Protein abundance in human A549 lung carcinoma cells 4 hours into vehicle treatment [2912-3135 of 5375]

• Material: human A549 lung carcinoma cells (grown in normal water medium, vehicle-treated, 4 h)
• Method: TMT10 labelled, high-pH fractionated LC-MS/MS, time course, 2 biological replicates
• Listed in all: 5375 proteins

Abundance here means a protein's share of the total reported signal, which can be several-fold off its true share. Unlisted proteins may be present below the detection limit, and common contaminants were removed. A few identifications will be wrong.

gene,name,abundance (ppm)
AURKA,Aurora kinase A,66
EIPR1,EARP and GARP complex-interacting protein 1,66
BABAM1,BRISC and BRCA1-A complex member 1,66
TRUB1,Pseudouridylate synthase TRUB1,66
SYNJ2,Synaptojanin-2,66
TIMM9,Mitochondrial import inner membrane translocase subunit Tim9,66
CTBP1,C-terminal-binding protein 1,66
MIX23,Protein MIX23,66
SMN1,Survival motor neuron protein,66
SEL1L,Protein sel-1 homolog 1,66
IGFBP4,Insulin-like growth factor-binding protein 4,66
TRIM32,E3 ubiquitin-protein ligase TRIM32,66
TBCC,Tubulin-specific chaperone C,65
BCL2L13,Bcl-2-like protein 13,65
YY1,Transcriptional repressor protein YY1,65
CTDP1,RNA polymerase II subunit A C-terminal domain phosphatase,65
ARL1,ADP-ribosylation factor-like protein 1,65
BICC1,Protein bicaudal C homolog 1,65
ADPGK,ADP-dependent glucokinase,65
CDK5RAP2,CDK5 regulatory subunit-associated protein 2,65
ACOT13,Acyl-coenzyme A thioesterase 13,65
SMG9,Nonsense-mediated mRNA decay factor SMG9,65
SMC1B,Structural maintenance of chromosomes protein 1B,65
ANO6,Anoctamin-6,65
MEAK7,MTOR-associated protein MEAK7,65
IGF1R,Insulin-like growth factor 1 receptor,65
ASPSCR1,Tether containing UBX domain for GLUT4,65
NPM3,Nucleoplasmin-3,65
TYMP,Thymidine phosphorylase,65
SLC16A1,Monocarboxylate transporter 1,65
CDH2,Cadherin-2,64
RAB3B,Ras-related protein Rab-3B,64
LRSAM1,E3 ubiquitin-protein ligase LRSAM1,64
PAXBP1,PAX3- and PAX7-binding protein 1,64
GCC1,GRIP and coiled-coil domain-containing protein 1,64
TRAPPC3,Trafficking protein particle complex subunit 3,64
SCCPDH,Saccharopine dehydrogenase-like oxidoreductase,64
DUSP23,Dual specificity protein phosphatase 23,64
SIRT1,NAD-dependent protein deacetylase sirtuin-1,64
NDUFA12,NADH dehydrogenase [ubiquinone] 1 alpha subcomplex subunit 12,64
SMYD5,Protein-lysine N-trimethyltransferase SMYD5,64
RIN1,Ras and Rab interactor 1,64
FRG1,Protein FRG1,64
YEATS4,YEATS domain-containing protein 4,64
POLR3C,DNA-directed RNA polymerase III subunit RPC3,64
SEPTIN8,Septin-8,64
DNAJC11,DnaJ homolog subfamily C member 11,64
NUDCD3,NudC domain-containing protein 3,64
VPS45,Vacuolar protein sorting-associated protein 45,64
DLGAP4,Disks large-associated protein 4,64
ABHD12,Lysophosphatidylserine lipase ABHD12,64
GRK2,Beta-adrenergic receptor kinase 1,64
CD9,CD9 antigen,64
UBXN6,UBX domain-containing protein 6,64
CMC1,COX assembly mitochondrial protein homolog,64
GPX1,Glutathione peroxidase 1,64
SYNJ2BP,Synaptojanin-2-binding protein,64
JAK1,Tyrosine-protein kinase JAK1,63
YAP1,Transcriptional coactivator YAP1,63
CUTC,Copper homeostasis protein cutC homolog,63
PIN1,Peptidyl-prolyl cis-trans isomerase NIMA-interacting 1,63
CLPP,"ATP-dependent Clp protease proteolytic subunit, mitochondrial",63
RHOT2,Mitochondrial Rho GTPase 2,63
CARS2,"Probable cysteine--tRNA ligase, mitochondrial",63
VAMP7,Vesicle-associated membrane protein 7,63
HSF1,Heat shock factor protein 1,63
CASP7,Caspase-7,63
PPOX,Protoporphyrinogen oxidase,63
NIP7,60S ribosome subunit biogenesis protein NIP7 homolog,63
DMAP1,DNA methyltransferase 1-associated protein 1,63
ANO10,Anoctamin-10,63
ARHGAP5,Rho GTPase-activating protein 5,63
CORO7,Coronin-7,63
PROSER2,Proline and serine-rich protein 2,63
GBA1,Lysosomal acid glucosylceramidase,63
CCNK,Cyclin-K,63
HMCES,Abasic site processing protein HMCES,62
ERGIC2,Endoplasmic reticulum-Golgi intermediate compartment protein 2,62
COG6,Conserved oligomeric Golgi complex subunit 6,62
SLX9,Ribosome biogenesis protein SLX9 homolog,62
CNOT3,CCR4-NOT transcription complex subunit 3,62
SPAG5,Sperm-associated antigen 5,62
VKORC1L1,Vitamin K epoxide reductase complex subunit 1-like protein 1,62
ABI1,Abl interactor 1,62
PDXDC1,Pyridoxal-dependent decarboxylase domain-containing protein 1,62
CHTOP,Chromatin target of PRMT1 protein,62
SLC38A1,Sodium-coupled neutral amino acid symporter 1,62
HGD,"Homogentisate 1,2-dioxygenase",62
SNX9,Sorting nexin-9,62
CCDC22,Coiled-coil domain-containing protein 22,62
PNKP,Bifunctional polynucleotide phosphatase/kinase,62
PPP1R14A,Protein phosphatase 1 regulatory subunit 14A,62
HMBS,Porphobilinogen deaminase,62
EPN2,Epsin-2,62
URB2,Unhealthy ribosome biogenesis protein 2 homolog,62
TIMM10,Mitochondrial import inner membrane translocase subunit Tim10,62
PI4K2A,Phosphatidylinositol 4-kinase type 2-alpha,62
CTCF,Transcriptional repressor CTCF,62
LNPK,Endoplasmic reticulum junction formation protein lunapark,62
CDC42BPA,Serine/threonine-protein kinase MRCK alpha,62
TNFRSF12A,Tumor necrosis factor receptor superfamily member 12A,62
SF3A2,Splicing factor 3A subunit 2,62
PQBP1,Polyglutamine-binding protein 1,62
RTCA,RNA 3'-terminal phosphate cyclase,61
MAP4K4,Mitogen-activated protein kinase kinase kinase kinase 4,61
ELP4,Elongator complex protein 4,61
POLR1F,DNA-directed RNA polymerase I subunit RPA43,61
FAM98C,Protein FAM98C,61
CIRBP,Cold-inducible RNA-binding protein,61
NFKB1,Nuclear factor NF-kappa-B p105 subunit,61
PSMB3,Proteasome subunit beta type-3,61
GCSH,"Glycine cleavage system H protein, mitochondrial",61
CISD1,CDGSH iron-sulfur domain-containing protein 1,61
PARG,Poly(ADP-ribose) glycohydrolase,61
EXOSC3,Exosome complex component RRP40,61
NDRG3,Protein NDRG3,61
KIF2C,Kinesin-like protein KIF2C,61
BCL9L,B-cell CLL/lymphoma 9-like protein,61
APLP2,Amyloid beta precursor like protein 2,61
DAD1,Dolichyl-diphosphooligosaccharide--protein glycosyltransferase subunit DAD1,61
TFCP2,Alpha-globin transcription factor CP2,61
C11orf68,UPF0696 protein C11orf68,61
RPS29,Small ribosomal subunit protein uS14,61
GPAT4,Glycerol-3-phosphate acyltransferase 4,61
BIN1,Myc box-dependent-interacting protein 1,60
CHCHD6,MICOS complex subunit MIC25,60
ANAPC2,Anaphase-promoting complex subunit 2,60
VWA8,von Willebrand factor A domain-containing protein 8,60
DICER1,Endoribonuclease Dicer,60
RAB32,Ras-related protein Rab-32,60
NRAS,GTPase NRas,60
CARMIL1,F-actin-uncapping protein LRRC16A,60
TRIP4,Activating signal cointegrator 1,60
FOCAD,Focadhesin,60
ERI1,3'-5' exoribonuclease 1,60
ACAP2,"Arf-GAP with coiled-coil, ANK repeat and PH domain-containing protein 2",60
Q6ZSR9,Uncharacterized protein FLJ45252,60
MAP2K6,Dual specificity mitogen-activated protein kinase kinase 6,60
ARAF,Serine/threonine-protein kinase A-Raf,60
ATP6V1F,V-type proton ATPase subunit F,60
CDS2,Phosphatidate cytidylyltransferase 2,60
NT5C3A,Cytosolic 5'-nucleotidase 3A,60
SYNRG,Synergin gamma,60
DCXR,L-xylulose reductase,60
GNAI2,Guanine nucleotide-binding protein G(i) subunit alpha-2,60
CDK7,Cyclin-dependent kinase 7,60
BABAM2,BRISC and BRCA1-A complex member 2,60
OSGEP,tRNA N6-adenosine threonylcarbamoyltransferase,60
MOV10,Helicase MOV-10,60
MAP3K20,Mitogen-activated protein kinase kinase kinase 20,60
COPS8,COP9 signalosome complex subunit 8,60
SLC29A1,Equilibrative nucleoside transporter 1,60
ATP5MK,"ATP synthase F(0) complex subunit k, mitochondrial",60
QRSL1,"Glutamyl-tRNA(Gln) amidotransferase subunit A, mitochondrial",59
BMI1,Polycomb complex protein BMI-1,59
G6PC3,Glucose-6-phosphatase 3,59
PKP3,Plakophilin-3,59
CDC123,Translation initiation factor eIF2 assembly protein,59
SLC39A14,Metal cation symporter ZIP14,59
GPATCH11,G patch domain-containing protein 11,59
TMCO1,Calcium load-activated calcium channel,59
NEPRO,Nucleolus and neural progenitor protein,59
DDX31,ATP-dependent DNA helicase DDX31,59
DAG1,Dystroglycan 1,59
DCTD,Deoxycytidylate deaminase,59
AKT1,RAC-alpha serine/threonine-protein kinase,59
TCAF1,TRPM8 channel-associated factor 1,59
SPTY2D1,Protein SPT2 homolog,59
PACSIN3,Protein kinase C and casein kinase substrate in neurons protein 3,59
DYNLL1,"Dynein light chain 1, cytoplasmic",59
PEF1,Peflin,59
UBL7,Ubiquitin-like protein 7,59
COG4,Conserved oligomeric Golgi complex subunit 4,59
FAM83H,Protein FAM83H,59
RRP15,RRP15-like protein,59
FANCD2,Fanconi anemia group D2 protein,59
RMDN1,Regulator of microtubule dynamics protein 1,59
RABGEF1,Rab5 GDP/GTP exchange factor,59
EPM2AIP1,EPM2A-interacting protein 1,59
PPP2R5C,Serine/threonine-protein phosphatase 2A 56 kDa regulatory subunit gamma isoform,59
TMA16,Translation machinery-associated protein 16,59
OSTC,Oligosaccharyltransferase complex subunit OSTC,59
ANAPC4,Anaphase-promoting complex subunit 4,59
ATE1,Arginyl-tRNA--protein transferase 1,59
RNASEH2C,Ribonuclease H2 subunit C,59
CFAP20,Cilia- and flagella-associated protein 20,59
RHOB,Rho-related GTP-binding protein RhoB,58
FBXO30,F-box only protein 30,58
YIPF6,Protein YIPF6,58
UBE2D3/UBE2D2,Ubiquitin-conjugating enzyme E2 D3,58
NDUFB11,"NADH dehydrogenase [ubiquinone] 1 beta subcomplex subunit 11, mitochondrial",58
RAB11FIP5,Rab11 family-interacting protein 5,58
FAM162A,Protein FAM162A,58
TSR2,Pre-rRNA-processing protein TSR2 homolog,58
TRAPPC4,Trafficking protein particle complex subunit 4,58
ARL6IP4,ADP-ribosylation factor-like protein 6-interacting protein 4,58
TPRG1L,Tumor protein p63-regulated gene 1-like protein,58
DNAH10,Dynein axonemal heavy chain 10,58
PBXIP1,Pre-B-cell leukemia transcription factor-interacting protein 1,58
TELO2,Telomere length regulation protein TEL2 homolog,58
ALDH1A3,Retinaldehyde dehydrogenase 3,58
FHL1,Four and a half LIM domains protein 1,58
MEPCE,7SK snRNA methylphosphate capping enzyme,58
PAAF1,Proteasomal ATPase-associated factor 1,58
NCAPG2,Condensin-2 complex subunit G2,58
MBD2,Methyl-CpG-binding domain protein 2,58
MRPL2,Large ribosomal subunit protein uL2m,58
CA8,Carbonic anhydrase-related protein,58
PLIN2,Perilipin-2,58
COX15,Heme A synthase COX15,58
RWDD4,RWD domain-containing protein 4,58
S100A16,Protein S100-A16,58
AKAP8L,A-kinase anchor protein 8-like,58
HSPA12A,Heat shock 70 kDa protein 12A,58
PTPRJ,Receptor-type tyrosine-protein phosphatase eta,58
MOGS,Mannosyl-oligosaccharide glucosidase,58
SURF4,Surfeit locus protein 4,58
PPP4C,Serine/threonine-protein phosphatase 4 catalytic subunit,57
SMAD4,Mothers against decapentaplegic homolog 4,57
PFKFB2,"6-phosphofructo-2-kinase/fructose-2,6-bisphosphatase 2",57
MAD1L1,Mitotic spindle assembly checkpoint protein MAD1,57
WDR70,WD repeat-containing protein 70,57
STEEP1,STING ER exit protein,57
FHIP2A,FHF complex subunit HOOK interacting protein 2A,57